Title: Vanillactic acid

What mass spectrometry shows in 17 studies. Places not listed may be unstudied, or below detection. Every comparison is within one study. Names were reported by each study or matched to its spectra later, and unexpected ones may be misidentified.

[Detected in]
* blood plasma (Homo sapiens)  9 studies
* urine (Homo sapiens)  3 studies
* blood serum (Homo sapiens)  1 study
* blood serum (Homo sapiens with Plasmodium falciparum)  1 study
* feces (Homo sapiens)  1 study
* cecum (Mus musculus with Escherichia coli)  1 study
* cecum (Mus musculus)  1 study
* cecal contents (Mus musculus)  1 study
* stomach contents (Mus musculus)  1 study
* proximal small intestine contents (Mus musculus)  1 study
* mid small intestine contents (Mus musculus)  1 study
* distal small intestine contents (Mus musculus)  1 study
* colon contents (Mus musculus)  1 study
* rumen fluid (Ovis aries)  1 study
* blood plasma (Rattus norvegicus)  1 study
* feces (microbial community with Homo sapiens)  1 study

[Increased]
* amoxicillin vs vehicle — luminal contents of the cecum of C57BL/6 mice — 27-fold (n=6)
* amoxicillin vs vehicle — luminal contents of the colon of C57BL/6 mice — 8.9-fold (n=5)

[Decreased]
* week 2 vs week 1 after diagnosis — stool of people with primary Clostridioides difficile infection — 1.6-fold (n=46)
* week 4 vs week 1 after diagnosis — stool of people with primary Clostridioides difficile infection — 4.9-fold (n=36)